**Whole-cell proteome of SARS-CoV-2-infected human A549-ACE2 cells (1 to 185 of 6317)**

ACE2-expressing A549 lung adenocarcinoma cells were infected with SARS-CoV-2 at high multiplicity and lysed 24 hours later. Total protein, host and viral, was measured by isobaric tagging.

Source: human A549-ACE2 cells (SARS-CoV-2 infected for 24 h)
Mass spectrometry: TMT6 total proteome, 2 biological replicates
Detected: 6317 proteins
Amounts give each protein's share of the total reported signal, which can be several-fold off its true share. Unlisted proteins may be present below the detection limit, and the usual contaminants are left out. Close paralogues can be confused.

| symbol | protein id | description | matched species | amount (%) |
| --- | --- | --- | --- | --- |
| N | P0DTC9 | Nucleoprotein | Severe acute respiratory syndrome coronavirus 2 | 0.79 |
| AHNAK | Q09666 | Neuroblast differentiation-associated protein AHNAK | Homo sapiens | 0.64 |
| KRT8 | P05787 | Keratin, type II cytoskeletal 8 | Homo sapiens | 0.45 |
| PKM | P14618 | Pyruvate kinase PKM | Homo sapiens | 0.43 |
| DYNC1H1 | Q14204 | Cytoplasmic dynein 1 heavy chain 1 | Homo sapiens | 0.42 |
| MYH9 | P35579 | Myosin-9 | Homo sapiens | 0.41 |
| FLNA | P21333 | Filamin-A | Homo sapiens | 0.39 |
| FLNB | O75369 | Filamin-B | Homo sapiens | 0.36 |
| SPTAN1 | Q13813 | Spectrin alpha chain, non-erythrocytic 1 | Homo sapiens | 0.34 |
| ANXA2 | P07355 | Annexin A2 | Homo sapiens | 0.32 |
| S | P0DTC2 | Spike glycoprotein | Severe acute respiratory syndrome coronavirus 2 | 0.31 |
| HSPD1 | P10809 | 60 kDa heat shock protein, mitochondrial | Homo sapiens | 0.3 |
| CPS1 | P31327 | Carbamoyl-phosphate synthase [ammonia], mitochondrial | Homo sapiens | 0.3 |
| ALDH1A1 | P00352 | Aldehyde dehydrogenase 1A1 | Homo sapiens | 0.3 |
| ENO1 | P06733 | Alpha-enolase | Homo sapiens | 0.28 |
| ACLY | P53396 | ATP-citrate synthase | Homo sapiens | 0.25 |
| NCL | H7BY16 | Nucleolin | Homo sapiens | 0.24 |
| GAPDH | P04406 | Glyceraldehyde-3-phosphate dehydrogenase | Homo sapiens | 0.24 |
| HNRNPM | M0QZM1 | Heterogeneous nuclear ribonucleoprotein M | Homo sapiens | 0.24 |
| FASN | P49327 | Fatty acid synthase | Homo sapiens | 0.23 |
| VCL | P18206 | Vinculin | Homo sapiens | 0.23 |
| TLN1 | Q9Y490 | Talin-1 | Homo sapiens | 0.23 |
| TPR | P12270 | Nucleoprotein TPR | Homo sapiens | 0.22 |
| EEF2 | P13639 | Elongation factor 2 | Homo sapiens | 0.22 |
| P4HB | P07237 | Protein disulfide-isomerase | Homo sapiens | 0.21 |
| AHNAK2 | Q8IVF2 | Protein AHNAK2 | Homo sapiens | 0.21 |
| HSPA5 | P11021 | Endoplasmic reticulum chaperone BiP | Homo sapiens | 0.21 |
| SPTBN1 | Q01082 | Spectrin beta chain, non-erythrocytic 1 | Homo sapiens | 0.21 |
| STIP1 | P31948 | Stress-induced-phosphoprotein 1 | Homo sapiens | 0.2 |
| HSP90B1 | P14625 | Endoplasmin | Homo sapiens | 0.2 |
| PRKDC | P78527 | DNA-dependent protein kinase catalytic subunit | Homo sapiens | 0.19 |
| LRPPRC | P42704 | Leucine-rich PPR motif-containing protein, mitochondrial | Homo sapiens | 0.19 |
| TKT | P29401 | Transketolase | Homo sapiens | 0.19 |
| AKR1B10 | O60218 | Aldo-keto reductase family 1 member B10 | Homo sapiens | 0.19 |
| RRBP1 | Q9P2E9 | Ribosome-binding protein 1 | Homo sapiens | 0.19 |
| MAP4 | E7EVA0 | Microtubule-associated protein | Homo sapiens | 0.18 |
| PDIA4 | A0A499FI48 | Protein disulfide-isomerase | Homo sapiens | 0.18 |
| MAP1B | P46821 | Microtubule-associated protein 1B | Homo sapiens | 0.18 |
| PLEC | Q15149 | Plectin | Homo sapiens | 0.18 |
| HSPA9 | P38646 | Stress-70 protein, mitochondrial | Homo sapiens | 0.18 |
| LDHB | A0A5F9ZHM4 | L-lactate dehydrogenase | Homo sapiens | 0.18 |
| ATP5F1A | P25705 | ATP synthase F(1) complex subunit alpha, mitochondrial | Homo sapiens | 0.17 |
| LMNA | A0A6Q8PFJ0 | Prelamin-A/C | Homo sapiens | 0.17 |
| LDHA | P00338 | L-lactate dehydrogenase A chain | Homo sapiens | 0.17 |
| KRT7 | P08729 | Keratin, type II cytoskeletal 7 | Homo sapiens | 0.17 |
| ANXA4 | P09525 | Annexin A4 | Homo sapiens | 0.17 |
| G6PD | P11413 | Glucose-6-phosphate 1-dehydrogenase | Homo sapiens | 0.17 |
| CLTC | A0A087WVQ6 | Clathrin heavy chain | Homo sapiens | 0.17 |
| YWHAE | P62258 | 14-3-3 protein epsilon | Homo sapiens | 0.16 |
| EPRS1 | P07814 | Bifunctional glutamate/proline--tRNA ligase | Homo sapiens | 0.16 |
| DHX9 | Q08211 | ATP-dependent RNA helicase A | Homo sapiens | 0.16 |
| SNRNP200 | O75643 | U5 small nuclear ribonucleoprotein 200 kDa helicase | Homo sapiens | 0.16 |
| HSPA4 | P34932 | Heat shock 70 kDa protein 4 | Homo sapiens | 0.16 |
| IMMT | Q16891 | MICOS complex subunit MIC60 | Homo sapiens | 0.16 |
| HSPA8 | E9PK54 | Heat shock cognate 71 kDa protein | Homo sapiens | 0.16 |
| EIF3A | Q14152 | Eukaryotic translation initiation factor 3 subunit A | Homo sapiens | 0.16 |
| KTN1 | Q86UP2 | Kinectin | Homo sapiens | 0.15 |
| MSN | P26038 | Moesin | Homo sapiens | 0.15 |
| HNRNPU | Q00839 | Heterogeneous nuclear ribonucleoprotein U | Homo sapiens | 0.15 |
| MACF1 | A0A0A6YYJ5 | Microtubule-actin cross-linking factor 1, isoforms 1/2/3/5 | Homo sapiens | 0.15 |
| MYOF | Q9NZM1 | Myoferlin | Homo sapiens | 0.15 |
| NUMA1 | Q14980 | Nuclear mitotic apparatus protein 1 | Homo sapiens | 0.15 |
| TALDO1 | P37837 | Transaldolase | Homo sapiens | 0.15 |
| ACTN4 | H7C144 | Alpha-actinin-4 | Homo sapiens | 0.15 |
| SFPQ | P23246 | Splicing factor, proline- and glutamine-rich | Homo sapiens | 0.14 |
| KRT18 | P05783 | Keratin, type I cytoskeletal 18 | Homo sapiens | 0.14 |
| VCP | P55072 | Transitional endoplasmic reticulum ATPase | Homo sapiens | 0.14 |
| IQGAP1 | P46940 | Ras GTPase-activating-like protein IQGAP1 | Homo sapiens | 0.14 |
| ALDOA | P04075 | Fructose-bisphosphate aldolase A | Homo sapiens | 0.14 |
| PPIA | P62937 | Peptidyl-prolyl cis-trans isomerase A | Homo sapiens | 0.13 |
| ANXA1 | P04083 | Annexin A1 | Homo sapiens | 0.13 |
| PRPF8 | Q6P2Q9 | Pre-mRNA-processing-splicing factor 8 | Homo sapiens | 0.13 |
| SSB | P05455 | Lupus La protein | Homo sapiens | 0.13 |
| UGDH | E7ETF4 | UDP-glucose 6-dehydrogenase | Homo sapiens | 0.13 |
| MKI67 | P46013 | Proliferation marker protein Ki-67 | Homo sapiens | 0.13 |
| PGD | P52209 | 6-phosphogluconate dehydrogenase, decarboxylating | Homo sapiens | 0.13 |
| CKAP5 | Q14008 | Cytoskeleton-associated protein 5 | Homo sapiens | 0.13 |
| HNRNPC | P07910 | Heterogeneous nuclear ribonucleoproteins C1/C2 | Homo sapiens | 0.13 |
| CCT2 | P78371 | T-complex protein 1 subunit beta | Homo sapiens | 0.12 |
| TPM1 | H7BYY1 | Tropomyosin 1 (Alpha), isoform CRA_m | Homo sapiens | 0.12 |
| GOLGB1 | Q14789 | Golgin subfamily B member 1 | Homo sapiens | 0.12 |
| DSP | P15924 | Desmoplakin | Homo sapiens | 0.12 |
| CCT8 | P50990 | T-complex protein 1 subunit theta | Homo sapiens | 0.12 |
| MDH1 | P40925 | Malate dehydrogenase, cytoplasmic | Homo sapiens | 0.12 |
| VIM | P08670 | Vimentin | Homo sapiens | 0.12 |
| NPM1 | E5RGW4 | Nucleophosmin | Homo sapiens | 0.12 |
| CCT5 | P48643 | T-complex protein 1 subunit epsilon | Homo sapiens | 0.12 |
| CANX | P27824 | Calnexin | Homo sapiens | 0.12 |
| EZR | E7EQR4 | Ezrin | Homo sapiens | 0.12 |
| MTHFD1 | P11586 | C-1-tetrahydrofolate synthase, cytoplasmic | Homo sapiens | 0.12 |
| CCT3 | P49368 | T-complex protein 1 subunit gamma | Homo sapiens | 0.12 |
| PDIA3 | H7BZJ3 | Protein disulfide-isomerase A3 | Homo sapiens | 0.11 |
| HDLBP | A0A024R4E5 | High density lipoprotein binding protein (Vigilin), isoform CRA_a | Homo sapiens | 0.11 |
| GOLGA4 | Q13439 | Golgin subfamily A member 4 | Homo sapiens | 0.11 |
| P0DTC1 | P0DTC1 | Replicase polyprotein 1a | Severe acute respiratory syndrome coronavirus 2 | 0.11 |
| HADHA | H0YFD6 | Enoyl-CoA hydratase | Homo sapiens | 0.11 |
| SND1 | Q7KZF4 | Staphylococcal nuclease domain-containing protein 1 | Homo sapiens | 0.11 |
| HSP90AA1 | P07900 | Heat shock protein HSP 90-alpha | Homo sapiens | 0.11 |
| UBR4 | Q5T4S7 | E3 ubiquitin-protein ligase UBR4 | Homo sapiens | 0.11 |
| EEF1A1 | P68104 | Elongation factor 1-alpha 1 | Homo sapiens | 0.11 |
| HUWE1 | Q7Z6Z7 | E3 ubiquitin-protein ligase HUWE1 | Homo sapiens | 0.11 |
| PLS3 | P13797 | Plastin-3 | Homo sapiens | 0.11 |
| AARS1 | A0A6Q8PGN5 | Alanine--tRNA ligase | Homo sapiens | 0.11 |
| AKR1B1 | P15121 | Aldo-keto reductase family 1 member B1 | Homo sapiens | 0.11 |
| FKBP4 | Q02790 | Peptidyl-prolyl cis-trans isomerase FKBP4 | Homo sapiens | 0.11 |
| KPNB1 | Q14974 | Importin subunit beta-1 | Homo sapiens | 0.11 |
| TJP1 | A0A087X0K9 | Tight junction protein 1 (Zona occludens 1), isoform CRA_a | Homo sapiens | 0.11 |
| RPS2 | P15880 | Small ribosomal subunit protein uS5 | Homo sapiens | 0.11 |
| XRCC6 | P12956 | X-ray repair cross-complementing protein 6 | Homo sapiens | 0.11 |
| AHCY | P23526 | Adenosylhomocysteinase | Homo sapiens | 0.11 |
| CCT4 | P50991 | T-complex protein 1 subunit delta | Homo sapiens | 0.11 |
| M | P0DTC5 | Membrane protein | Severe acute respiratory syndrome coronavirus 2 | 0.11 |
| HNRNPA1 | A0A7I2V3R8 | Heterogeneous nuclear ribonucleoprotein A1 | Homo sapiens | 0.11 |
| TCOF1 | Q13428 | Treacle protein | Homo sapiens | 0.11 |
| CLIP1 | A0A3B3ISJ8 | CAP-Gly domain-containing linker protein 1 | Homo sapiens | 0.1 |
| PDCD6IP | Q8WUM4 | Programmed cell death 6-interacting protein | Homo sapiens | 0.1 |
| MATR3 | A0A0R4J2E8 | Matrin-3 | Homo sapiens | 0.1 |
| CKAP4 | Q07065 | Cytoskeleton-associated protein 4 | Homo sapiens | 0.1 |
| PGK1 | P00558 | Phosphoglycerate kinase 1 | Homo sapiens | 0.1 |
| SYNCRIP | O60506 | Heterogeneous nuclear ribonucleoprotein Q | Homo sapiens | 0.1 |
| SMC4 | C9JJ64 | Structural maintenance of chromosomes protein 4 | Homo sapiens | 0.1 |
| GCN1 | Q92616 | Stalled ribosome sensor GCN1 | Homo sapiens | 0.1 |
| DDX46 | Q7L014 | Probable ATP-dependent RNA helicase DDX46 | Homo sapiens | 0.1 |
| LMNB1 | P20700 | Lamin-B1 | Homo sapiens | 0.1 |
| ABCC1 | P33527 | Multidrug resistance-associated protein 1 | Homo sapiens | 0.1 |
| CAST | A0A6Q8PGN6 | Calpain inhibitor | Homo sapiens | 0.1 |
| RANBP2 | P49792 | E3 SUMO-protein ligase RanBP2 | Homo sapiens | 0.1 |
| PPIB | P23284 | Peptidyl-prolyl cis-trans isomerase B | Homo sapiens | 0.1 |
| UBA1 | P22314 | Ubiquitin-like modifier-activating enzyme 1 | Homo sapiens | 0.1 |
| EEF1G | P26641 | Elongation factor 1-gamma | Homo sapiens | 0.099 |
| RPL5 | P46777 | Large ribosomal subunit protein uL18 | Homo sapiens | 0.099 |
| RUVBL2 | Q9Y230 | RuvB-like 2 | Homo sapiens | 0.099 |
| TOP2A | P11388 | DNA topoisomerase 2-alpha | Homo sapiens | 0.098 |
| PARP1 | P09874 | Poly [ADP-ribose] polymerase 1 | Homo sapiens | 0.098 |
| PSMD2 | Q13200 | 26S proteasome non-ATPase regulatory subunit 2 | Homo sapiens | 0.098 |
| CAND1 | Q86VP6 | Cullin-associated NEDD8-dissociated protein 1 | Homo sapiens | 0.098 |
| DDX21 | Q9NR30 | Nucleolar RNA helicase 2 | Homo sapiens | 0.098 |
| SMC2 | O95347 | Structural maintenance of chromosomes protein 2 | Homo sapiens | 0.098 |
| TXNRD1 | A0A087WSW9 | Thioredoxin-disulfide reductase | Homo sapiens | 0.097 |
| RDX | P35241 | Radixin | Homo sapiens | 0.096 |
| MVP | Q14764 | Major vault protein | Homo sapiens | 0.096 |
| RPL3 | P39023 | Large ribosomal subunit protein uL3 | Homo sapiens | 0.095 |
| CAP1 | Q01518 | Adenylyl cyclase-associated protein 1 | Homo sapiens | 0.094 |
| RBMX | P38159 | RNA-binding motif protein, X chromosome | Homo sapiens | 0.093 |
| ACTN1 | P12814 | Alpha-actinin-1 | Homo sapiens | 0.093 |
| NUDC | Q9Y266 | Nuclear migration protein nudC | Homo sapiens | 0.092 |
| EIF4G1 | E7EUU4 | Eukaryotic translation initiation factor 4 gamma 1 | Homo sapiens | 0.092 |
| RAD50 | Q92878 | DNA repair protein RAD50 | Homo sapiens | 0.092 |
| NONO | A0A7I2V4J2 | Non-POU domain-containing octamer-binding protein | Homo sapiens | 0.092 |
| GOT2 | P00505 | Aspartate aminotransferase, mitochondrial | Homo sapiens | 0.091 |
| TARS1 | P26639 | Threonine--tRNA ligase 1, cytoplasmic | Homo sapiens | 0.09 |
| TPM2 | A7XZE4 | Beta tropomyosin isoform | Homo sapiens | 0.09 |
| FUBP1 | Q96AE4 | Far upstream element-binding protein 1 | Homo sapiens | 0.088 |
| SMC1A | Q14683 | Structural maintenance of chromosomes protein 1A | Homo sapiens | 0.088 |
| ADAR | P55265 | Double-stranded RNA-specific adenosine deaminase | Homo sapiens | 0.088 |
| BZW1 | Q7L1Q6 | eIF5-mimic protein 2 | Homo sapiens | 0.087 |
| PCNA | P12004 | Proliferating cell nuclear antigen | Homo sapiens | 0.087 |
| SMC3 | Q9UQE7 | Structural maintenance of chromosomes protein 3 | Homo sapiens | 0.086 |
| SRRM2 | I3L182 | Serine/arginine repetitive matrix protein 2 | Homo sapiens | 0.086 |
| LMNB2 | Q03252 | Lamin-B2 | Homo sapiens | 0.085 |
| PFKP | Q01813 | ATP-dependent 6-phosphofructokinase, platelet type | Homo sapiens | 0.085 |
| NOLC1 | A0A0A0MRM9 | Nucleolar and coiled-body phosphoprotein 1 | Homo sapiens | 0.085 |
| HNRNPK | P61978 | Heterogeneous nuclear ribonucleoprotein K | Homo sapiens | 0.085 |
| AKAP12 | Q02952 | A-kinase anchor protein 12 | Homo sapiens | 0.085 |
| EIF4B | E7EX17 | Eukaryotic translation initiation factor 4B | Homo sapiens | 0.084 |
| HDGF | P51858 | Hepatoma-derived growth factor | Homo sapiens | 0.084 |
| YWHAZ | P63104 | 14-3-3 protein zeta/delta | Homo sapiens | 0.084 |
| ATP2A2 | P16615 | Sarcoplasmic/endoplasmic reticulum calcium ATPase 2 | Homo sapiens | 0.084 |
| EIF3C | Q99613 | Eukaryotic translation initiation factor 3 subunit C | Homo sapiens | 0.084 |
| TCP1 | F5H136 | T-complex protein 1 subunit alpha | Homo sapiens | 0.084 |
| GTF2I | A0A494C1K3 | General transcription factor II-I | Homo sapiens | 0.084 |
| KIF5B | P33176 | Kinesin-1 heavy chain | Homo sapiens | 0.083 |
| PPP2R1A | P30153 | Serine/threonine-protein phosphatase 2A 65 kDa regulatory subunit A alpha isoform | Homo sapiens | 0.083 |
| MSH6 | P52701 | DNA mismatch repair protein Msh6 | Homo sapiens | 0.082 |
| HNRNPA2B1 | P22626 | Heterogeneous nuclear ribonucleoproteins A2/B1 | Homo sapiens | 0.082 |
| SF3B1 | O75533 | Splicing factor 3B subunit 1 | Homo sapiens | 0.082 |
| COPA | A0A3B3IT15 | Coatomer subunit alpha | Homo sapiens | 0.081 |
| RPL4 | P36578 | Large ribosomal subunit protein uL4 | Homo sapiens | 0.081 |
| LARS1 | A0A6I8PIV1 | Leucyl-tRNA synthetase | Homo sapiens | 0.081 |
| EIF5B | A0A087WUT6 | Eukaryotic translation initiation factor 5B | Homo sapiens | 0.08 |
| GMPS | P49915 | GMP synthase [glutamine-hydrolyzing] | Homo sapiens | 0.08 |
| GARS1 | P41250 | Glycine--tRNA ligase | Homo sapiens | 0.08 |
| SEPTIN9 | Q9UHD8 | Septin-9 | Homo sapiens | 0.08 |
| SERBP1 | Q8NC51 | SERPINE1 mRNA-binding protein 1 | Homo sapiens | 0.08 |
| CAPN1 | P07384 | Calpain-1 catalytic subunit | Homo sapiens | 0.08 |

The viral nucleoprotein N ranks among the most abundant proteins in the lysate, and spike glycoprotein is also prominent. The host background otherwise resembles uninfected A549 cells, with high CPS1, ALDH1A1 and AKR1B10.